Alkyl hydroperoxide reductase Rv2159c (Rv2159c), Mycobacterium tuberculosis

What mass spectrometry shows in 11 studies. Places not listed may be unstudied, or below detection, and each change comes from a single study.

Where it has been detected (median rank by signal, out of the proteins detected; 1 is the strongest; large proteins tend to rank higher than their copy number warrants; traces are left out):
cultured cells: #34 of 2100 (10 studies, middle half 16 to 76)

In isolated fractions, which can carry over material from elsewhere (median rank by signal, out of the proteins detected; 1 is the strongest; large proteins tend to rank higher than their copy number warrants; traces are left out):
cultured cells, culture medium: #150 of 780 (1 study)

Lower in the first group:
corramycin (0.125x MIC, 5 d) vs DMSO [Mycobacterium tuberculosis H37Ra cells grown in 7H9 medium with OADC]: 2.1× (n=4)
acid stress pH 4.5 vs pH 6.5 [culture filtrate of Mycobacterium tuberculosis clinical isolate S169 cultures]: 2.1× (n=3)